## GSTCD – Glutathione S-transferase C-terminal domain-containing protein, Homo sapiens

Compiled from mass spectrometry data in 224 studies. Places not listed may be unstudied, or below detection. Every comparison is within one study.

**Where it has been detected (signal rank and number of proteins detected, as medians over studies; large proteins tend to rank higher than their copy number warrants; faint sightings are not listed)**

- OCI-AML3 cells [#980 of 4100 (1 study)]
- skeletal muscle fibers [#1200 of 3200 (1 study)]
- sperm [#1600 of 5000 (5 studies, 620 to 2400)]
- embryoid bodies [#2200 of 7200 (1 study)]
- LM2 cells [#2400 of 7400 (1 study)]
- Ishikawa cells [#2200 of 5400 (2 studies, 180 to 4200)]
- low-grade serous ovarian cancer cells [#1800 of 3400 (1 study)]
- cancer cell lines [#2700 of 7300 (1 study)]
- keratinocytes [#2100 of 4200 (1 study)]
- NCI-H660 cells [#3300 of 9500 (1 study)]
- THP-1 cells [#2700 of 6200 (3 studies, 2100 to 3500)]
- mammary epithelial and breast cancer cell lines [#2300 of 4300 (1 study)]
- iPSC-derived neuronal cells [#3200 of 7600 (1 study)]
- foreskin fibroblasts [#3100 of 7200 (1 study)]
- 1321N1 cells [#3900 of 11000 (1 study)]
- HMC3 cells [#3400 of 8200 (1 study)]
- cultured breast cell line [#3100 of 6900 (1 study)]
- urothelial cells (Homo sapiens with BK polyomavirus) [#3300 of 7500 (1 study)]
- OVCAR-8 cells [#3000 of 6000 (1 study)]
- HaCaT cells (Homo sapiens with Human alphaherpesvirus 1) [#2900 of 5800 (1 study)]
- RC-K8 cells [#3400 of 7800 (1 study)]
- renal proximal tubular epithelial cells (Homo sapiens with BK polyomavirus) [#3400 of 7500 (1 study)]
- colorectal cancer organoids [#3100 of 6200 (1 study)]
- A2780 cells [#3400 of 7600 (2 studies, 3300 to 3500)]
- KM12L4a cells [#2900 of 5600 (1 study)]
- urothelial cells [#3400 of 7500 (1 study)]
- renal proximal tubular epithelial cells [#3500 of 7500 (1 study)]
- KM12C cells [#3300 of 6800 (1 study)]
- T47D cells [#3000 of 5600 (1 study)]
- cerebral organoids [#3500 of 7500 (3 studies, 3100 to 4100)]
- BT-474 cells [#3200 of 6100 (3 studies, 3100 to 4800)]
- induced pluripotent stem cells [#3600 of 7900 (9 studies, middle half 3200 to 3700)]
- Ewing sarcoma xenograft tumors (Homo sapiens with Mus musculus) [#3100 of 5600 (1 study)]
- SK-N-BE(2) cells [#3600 of 7600 (1 study)]
- U1 cells (Homo sapiens with Human immunodeficiency virus 1) [#3300 of 6400 (1 study)]
- MDA-MB-231-LM2 cells [#3100 of 5600 (1 study)]
- LP-1 cells [#3800 of 8100 (1 study)]
- embryonic stem cells [#4000 of 9000 (3 studies, 3600 to 6600)]
- U937 cells [#3400 of 6400 (3 studies, 2800 to 4500)]
- Huh7 cells (Homo sapiens with SARS coronavirus) [#3500 of 6500 (1 study)]
- ovarian clear cell carcinoma cells [#3400 of 6100 (1 study)]
- A673 cells [#3400 of 6300 (1 study)]
- Huh7 cells (Homo sapiens with MERS coronavirus) [#3600 of 6900 (1 study)]
- JeKo-1 cells [#3200 of 5500 (1 study)]
- HEK293T cells (Homo sapiens with Severe acute respiratory syndrome coronavirus 2) [#3200 of 5200 (1 study)]
- Jurkat cells [#3800 of 7500 (7 studies, 3300 to 5600)]
- MDA-MB-231 cells [#4000 of 8000 (6 studies, 3500 to 6500)]
- iPSC-derived macrophages [#4200 of 9100 (1 study)]
- SNU-C5 cells (Homo sapiens with Escherichia coli) [#4300 of 9100 (1 study)]
- MCF10A cells [#3900 of 7500 (2 studies, 3400 to 4400)]
- T-ALL cells [#3900 of 7500 (1 study)]
- A549 cells [#4100 of 8100 (5 studies, 2700 to 5100)]
- HaCaT cells [#4000 of 7700 (2 studies, 2800 to 5100)]
- SK-BR-3 cells [#3400 of 5600 (1 study)]
- SNU-C5 cells [#4000 of 8000 (1 study)]
- aortic smooth muscle cells [#3300 of 5300 (1 study)]
- iPS cells [#3800 of 7100 (2 studies, 3000 to 4700)]
- Ramos cells [#3700 of 6600 (1 study)]
- NCI-H292 cells [#3600 of 6000 (1 study)]
- MAST109 cells [#4300 of 8700 (1 study)]
- KM12SM cells [#3800 of 6700 (1 study)]
- iPSC-derived neurons [#4200 of 8200 (2 studies, 3400 to 5000)]
- HMy2.C1R cells [#4100 of 7700 (1 study)]
- PC-3 cells [#4100 of 7600 (3 studies, 3000 to 5100)]
- HFFF-TERT fibroblasts [#3900 of 6900 (2 studies, 3600 to 4300)]
- HFFF-TERT fibroblasts (Homo sapiens with Vaccinia virus) [#3900 of 6900 (2 studies, 3500 to 4400)]
- LPS141 cells [#3900 of 6600 (1 study)]
- MIA PaCa-2 cells [#3700 of 6100 (1 study)]
- iPSC-derived cardiomyocytes [#4400 of 8600 (2 studies, 3200 to 5600)]
- DLD-1 cells [#4200 of 7800 (4 studies, 3200 to 5200)]
- HEK293T cells [#4100 of 7300 (14 studies, middle half 3400 to 4500)]
- induced neurons [#4500 of 8700 (2 studies, 4000 to 5100)]
- RKO cells [#4100 of 7000 (1 study)]
- HCT116 cells [#4500 of 8400 (4 studies, 3100 to 5000)]
- HFFF-TERT fibroblasts (Homo sapiens with Human betaherpesvirus 5) [#4400 of 7800 (1 study)]
- HEK293 cells [#4400 of 7700 (13 studies, middle half 3400 to 5000)]
- OCI-Ly1 cells [#4400 of 7900 (1 study)]
- VCaP cells [#4200 of 7100 (1 study)]
- mammary xenograft tumor (Homo sapiens with Mus musculus) [#4500 of 8100 (1 study)]
- prostate cancer cells [#4900 of 9600 (1 study)]
- BT-549 cells [#4300 of 7500 (1 study)]
- retinal pigment epithelium [#4200 of 7100 (1 study)]
- KBM-7 cells [#4300 of 7500 (1 study)]
- lymphoma cell lines [#4800 of 9100 (1 study)]
- HT-29 cells [#4800 of 9100 (3 studies, 3300 to 5900)]
- NALM-6 cells [#4500 of 8100 (1 study)]
- K562 cells [#4300 of 7500 (7 studies, 2100 to 5200)]
- Mast97 cells [#4700 of 8700 (1 study)]
- LS1034 cells [#4500 of 7900 (1 study)]
- MM.1S cells [#4400 of 7600 (2 studies, 4100 to 4700)]
- lentoid bodies [#4700 of 8700 (1 study)]
- LS180 cells [#5300 of 11000 (1 study)]
- U2OS cells [#4500 of 8000 (5 studies, 3300 to 5000)]
- HUVEC [#4500 of 7900 (2 studies, 3000 to 6100)]
- SKOV3-IP1 cells [#4000 of 6300 (1 study)]
- OPM-2 cells [#4600 of 8100 (1 study)]
- A549 cells (Homo sapiens with Simian adenovirus Y25 with Severe acute respiratory syndrome coronavirus 2) [#4100 of 6400 (1 study)]
- SH-SY5Y cells [#4800 of 8700 (5 studies, 4300 to 5000)]
- Huh7 cells [#4800 of 8700 (4 studies, 3600 to 5700)]
- placenta barrier model [#4300 of 7000 (1 study)]
- NCI-H929 cells [#4800 of 8500 (1 study)]
- 293T cells [#4600 of 7600 (1 study)]
- PANC-1 cells [#4400 of 7100 (2 studies, 3900 to 4900)]
- iPSC-derived astrocytes (Homo sapiens with JC polyomavirus) [#4600 of 7600 (1 study)]
- enteroids [#4200 of 6300 (1 study)]
- 293T cells (Homo sapiens with Severe acute respiratory syndrome coronavirus 2) [#4600 of 7600 (1 study)]
- telencephalic organoids [#4100 of 5900 (1 study)]
- PSN1 cells [#5000 of 8900 (1 study)]
- HT-1080 cells [#5000 of 8900 (1 study)]
- NCI-H1568 cells [#4500 of 7200 (1 study)]
- SK-MEL-28 cells [#5500 of 11000 (1 study)]
- AML cells [#4300 of 6600 (1 study)]
- Calu-3 cells (Homo sapiens with Severe acute respiratory syndrome coronavirus 2) [#4600 of 7500 (2 studies, 4500 to 4700)]
- hESC-derived organoids [#4500 of 7200 (1 study)]
- MCF-7 cells [#4700 of 7900 (6 studies, 3500 to 5900)]
- iPSC-derived retinal pigment epithelium [#4600 of 7600 (1 study)]
- K029A cells [#4300 of 6600 (1 study)]
- H460 cells [#4300 of 6500 (1 study)]
- TIG-3 cells [#4400 of 6700 (1 study)]
- A-498 cells [#4600 of 7400 (1 study)]
- H441 cells [#4800 of 7700 (2 studies, 4300 to 5200)]
- AsPC-1 cells [#4500 of 6700 (1 study)]
- Huh7 cells (Homo sapiens with Severe acute respiratory syndrome coronavirus 2) [#4800 of 7600 (1 study)]
- MDA-MB-468 cells [#5000 of 8200 (2 studies, 3600 to 6300)]
- HAP1 cells [#4900 of 7800 (4 studies, 3000 to 5200)]
- TT cells [#5000 of 8100 (1 study)]
- fibroblasts [#4700 of 7300 (1 study)]
- iPSC-derived endothelial cells [#4600 of 6700 (1 study)]
- JJN-3 cells [#5100 of 8400 (1 study)]
- fibroblasts (Homo sapiens with Murine respirovirus) [#4800 of 7300 (1 study)]
- KCNR cells [#5300 of 8700 (1 study)]
- SW1463 cells [#5300 of 8600 (1 study)]
- iPSC-derived neural cells [#5200 of 8300 (1 study)]
- A375 cells [#5300 of 8600 (2 studies, 5200 to 5300)]
- QBI-293 cells [#4800 of 7000 (1 study)]
- iPSC-derived cardiac cells [#4800 of 6800 (1 study)]
- MV4-11 cells [#5300 of 8400 (2 studies, 4400 to 6100)]
- SW480 cells [#5100 of 7700 (2 studies, 4600 to 5600)]
- H1299 cells [#5100 of 7500 (2 studies, 4900 to 5300)]
- SUM159PT cells [#5000 of 7200 (1 study)]
- D283 Med cells [#5800 of 9600 (1 study)]
- SK-MEL-2 cells [#5400 of 8000 (1 study)]
- HepG2 cells [#5500 of 8500 (3 studies, 4500 to 5600)]
- MCF7 and T47D cells [#5200 of 7400 (1 study)]
- hTERT RPE-1 cells [#5300 of 7800 (2 studies, 4900 to 5700)]
- A431 cells [#5400 of 7900 (1 study)]
- BLM cells [#5400 of 7700 (1 study)]
- kidney tubular epithelial cells [#5900 of 9200 (1 study)]
- NCI-H1975 cells [#5500 of 7900 (1 study)]
- Merkel cell carcinoma xenograft tumor (Homo sapiens with Mus musculus) [#6500 of 11000 (1 study)]
- trophectoderm-like cells [#5900 of 8600 (1 study)]
- Flp-In T-REx 293 cells [#5800 of 8300 (1 study)]
- T-REx-293 cells [#6000 of 8900 (1 study)]
- iPSC-derived dopaminergic neurons [#6000 of 8800 (1 study)]

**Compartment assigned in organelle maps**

- cytosol [U2OS cells, NCI-H2009 cells, NCI-H727 cells, HEK293 cells, iNeurons, A549 cells]

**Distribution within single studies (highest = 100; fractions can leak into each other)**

- MDA-MB-453 cells 100, BT-549 cells 44, MDA-MB-231 cells 37, HCC1599 cells 36, down to MDA-MB-468 cells 28
- induced pluripotent stem cells 100, HT-29 cells 81, RKO cells 52
- SK-N-AS cells 100, CAL-33 cells 55, HEK293T cells 43, Jurkat cells 35
- fractions of neural stem cells: cytosol 100, whole 93, nucleus 25

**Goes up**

- BRAF-inhibitor-resistant human A375R melanoma cells selected with PLX4032 vs human A375 melanoma cells | BRAF-inhibitor-resistant A375R vs parental A375, both DMSO-treated | 1.5-fold (n=4)
- human ASC/TERT1 adipose-derived mesenchymal stem cells carrying an empty vector | osteogenic induction for 14 days vs growth medium (day 0), mock control cells | 1.8-fold (n=3)
- primary B cells isolated from human peripheral blood and cultured | EBV infection (14 days) vs uninfected | 1.4-fold (n=3)
- surgically resected breast tissue from patients with triple-negative breast cancer | triple-negative breast tumor vs matched adjacent non-tumor tissue | 2-fold (n=9)
- human Calu-3 cells | SARS-CoV-2 infection (24 h) vs mock | 1.4-fold (n=3)
- CD34-positive hematopoietic stem cells from mobilized peripheral blood of healthy donors, expanded in vitro | 14 days on 2D polystyrene vs day 0 | 2.1-fold (n=4)
- human induced pluripotent stem cells 201B7 vs human dermal fibroblasts HDF1388 in culture | iPSC 201B7 vs parental dermal fibroblasts | 3.9-fold (n=3)
- immortalized human KM155C25 skeletal muscle satellite cells | differentiation day 3 (72 h) vs proliferating myoblasts (day -1) | 1.5-fold (n=3)
- immortalized human KM155C25 skeletal muscle satellite cells | differentiation day 4 (96 h) vs proliferating myoblasts (day -1) | 1.6-fold (n=3)
- human MCF7 breast cancer cells | long-term estrogen-deprived (LTED) vs parental, both serum-starved and unstimulated | 2.1-fold (n=3)
- human MCF7 breast cancer cells | long-term estrogen-deprived (LTED) cells in their own estrogen-free medium vs parental cells in normal medium | 1.8-fold (n=3)
- human MCF7 breast cancer cells | long-term estrogen deprivation vs parental regular medium | 2.2-fold (n=3)
- human MIA PaCa-2 pancreatic cancer cells | hydroxychloroquine vs water control | quantified only in HCQ (n=3)
- human ReNcell neural stem cells differentiated into neurons | day 8 vs day 0 of neuronal induction, 2D culture | 1.5-fold (n=2)
- human ReNcell neural stem cells differentiated into neurons | day 8 vs day 0 of neuronal induction, 3D culture | 1.4-fold (n=2)
- human RWPE-1 benign prostate epithelial cells | KSFM vs MEM culture medium in RWPE-1 cells | 1.8-fold (n=3)
- human pluripotent stem cells differentiating into cerebral organoids | 8 days vs 0 min of differentiation | 1.5-fold (n=4)

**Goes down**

- human 1BR3-hTERT immortalized fibroblasts | 6 Gy irradiation (48 h) vs untreated, in PBRM1 knockout cells | 1.6-fold (n=2)
- human A549 lung adenocarcinoma cells | bleomycin (60 ug/mL, 72 h) vs DMSO control | 1.9-fold (n=5)
- human A549 lung carcinoma cells | cisplatin vs dimethylformamide vehicle | 1.6-fold (n=5)
- human HEK293 cells | FLAG-UPF3A overexpression vs wild type | quantified only in wild type (n=4)
- human HEK293T cells | chronic heat stress 39 °C for 1 day vs 37 °C, wild type | 1.5-fold (n=3)
- human HEK293T cells | cPDS vs untreated | 1.8-fold (n=5)
- human HT29 colorectal cancer cells | PHD2 and GSTP1 double knockout vs control | 2-fold (n=3)
- proliferative early-passage human IMR90 lung fibroblasts | Inflachromene (5 days) vs untreated | 4-fold (n=3)
- proliferative early-passage human IMR90 lung fibroblasts | DMAG-17 (3 days) vs untreated | 1.8-fold (n=3)
- proliferative early-passage human IMR90 lung fibroblasts | serum starvation (0.01% FBS, 1 day) vs complete medium | 1.6-fold (n=3)
- human hiPSC-derived Ngn2-induced neurons vs human hiPSCs | Ngn2-induced neurons (18 days) vs hiPSCs | 1.8-fold (n=2)
- human iPSC-derived cardiomyocytes | day 60 vs day 5 of maturation, wild type | 13-fold (n=3)
- human iPSC-derived cardiomyocytes | day 60 vs day 5 of maturation, cTnC D65A mutant | 10-fold (n=3)
- human KOLF2.1J iPSCs differentiated into neurons in culture | day 7 of neuronal differentiation vs undifferentiated iPSCs | 3.2-fold (n=5)
- human KOLF2.1J iPSCs differentiated into neurons in culture | day 10 of neuronal differentiation vs undifferentiated iPSCs | 3.4-fold (n=5)
- human KOLF2.1J iPSCs differentiated into neurons in culture | day 14 of neuronal differentiation vs undifferentiated iPSCs | 3.9-fold (n=5)
- human KOLF2.1J iPSCs differentiated into neurons in culture | day 21 of neuronal differentiation vs undifferentiated iPSCs | 3.8-fold (n=5)
- human KOLF2.1J iPSCs differentiated into neurons in culture | day 28 of neuronal differentiation vs undifferentiated iPSCs | 2.2-fold (n=5)
- human NGN3-inducible iPSC-derived neurons (NGN3m line) differentiated in culture | day 3 vs day 0 of doxycycline-induced NGN3 differentiation | 1.6-fold (n=3)
- human NGN3-inducible iPSC-derived neurons (NGN3m line) differentiated in culture | day 5 vs day 0 of doxycycline-induced NGN3 differentiation | quantified only in Day 0 (n=3)
- human iPSC-derived (KOLF2.1J) neurons differentiated for 21 days | HSV-1 (MOI 1, 5 days) vs mock infection | 1.5-fold (n=3)
- human Ff-I01 iPSCs differentiated into hepatocyte-like cells in 2D culture | day 4 of differentiation vs day 0 iPSCs | 1.7-fold (n=2)
- human Ff-I01 iPSCs differentiated into hepatocyte-like cells in 2D culture | day 7 of differentiation vs day 0 iPSCs | 2.6-fold (n=3)
- human Ff-I01 iPSCs differentiated into hepatocyte-like cells in 2D culture | day 9 of differentiation vs day 0 iPSCs | 2.6-fold (n=3)
- human Ff-I01 iPSCs differentiated into hepatocyte-like cells in 2D culture | day 11 of differentiation vs day 0 iPSCs | 2.3-fold (n=3); this study has 3 more such comparisons
- human LNCaP cells grown in charcoal-stripped serum medium | 10 nM R1881 vs ethanol vehicle | 1.6-fold (n=3)
- human MCF10A cells | TGF-β1 (10 days) vs untreated | 1.4-fold (n=2)
- human PaTu-8902 pancreatic cancer cells | 500 nM brequinar (7 days) vs DMSO | 1.8-fold (n=3)
- human PaTu-8902 pancreatic cancer cells | 5 uM brequinar (7 days) vs DMSO | 1.6-fold (n=3)
- in vitro differentiated human SGBS adipocytes | rosiglitazone vs DMSO (8 days) | 1.6-fold (n=3)
- human U251 glioblastoma cells under continuous temozolomide treatment | temozolomide for 6 days vs untreated | quantified only in Day 0 (n=5)
- human UM-Chor1 chordoma cells expressing Cas9 | TBXT-inhibiting DARPin D4 vs control DARPin E3_5, both with non-targeting sgRNA | 2-fold (n=3)
- human UM-Chor1 chordoma cells expressing Cas9 | TBXT-inhibiting DARPin D4 vs control DARPin E3_5, both with IGFBP3 knockout | 1.6-fold (n=3)
- tissue-engineered human veins | reconditioning with whole blood vs decellularized | 1.8-fold (n=15)

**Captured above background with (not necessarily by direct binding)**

- pull-downs with recombinant AMP-Rlig1 from lysates of human HEK293 Rlig1-knockout cells vs pull-downs with beads alone from lysates of human HEK293 Rlig1-knockout cells | AMP-Rlig1 pull-down vs bead control, unstressed cells | quantified only in AMP-Rlig1 (n=3)
- pull-downs with recombinant K57A-Rlig1 from lysates of human HEK293 Rlig1-knockout cells vs pull-downs with beads alone from lysates of human HEK293 Rlig1-knockout cells | K57A-Rlig1 pull-down vs bead control, unstressed cells | quantified only in K57A-Rlig1 (n=3)

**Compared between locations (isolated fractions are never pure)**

- Homo sapiens | fibroblasts vs iPSCs | 1.4-fold lower (n=3)
- human HEK293T cells expressing cleavable epitope-tagged SEC61b | microsomes vs cell lysate | 1.3-fold lower (n=3)
- Homo sapiens | HUVECs vs iPSCs | 2.5-fold lower (n=3)
- human neural stem cells | nucleus vs whole cell input | 3.4-fold lower (n=4)
- human neural stem cells | nucleus vs cytosol | 4-fold lower (n=4)
- Homo sapiens | RKO cells vs iPSCs | 1.8-fold lower (n=3)

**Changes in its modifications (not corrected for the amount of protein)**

- S232 phosphorylation (Q8NEC7): human OVCAR5 ovarian cancer cells | cisplatin for 24 h vs untreated, V5 control cells | 2.1-fold lower (n=4)
- S233 phosphorylation (Q8NEC7): human HaCaT cells | 10% serum (10 min) vs untreated | 12-fold higher (n=4)
- S233 phosphorylation (Q8NEC7): human OVCAR5 ovarian cancer cells | cisplatin for 24 h vs untreated, V5-CT45 cells | 6.1-fold lower (n=4)
- S233 phosphorylation (Q8NEC7): human SW-480 colorectal adenocarcinoma cells | LB-100 (4 µM, 12 h) vs untreated | 2.4-fold lower (n=4)
- S77 phosphorylation (Q8NEC7): human pluripotent stem cells differentiating into cerebral organoids | 4 days vs 0 min of differentiation | 1.3-fold higher (n=4)
- S77 phosphorylation (Q8NEC7): human pluripotent stem cells differentiating into cerebral organoids | 8 days vs 0 min of differentiation | 1.7-fold higher (n=4)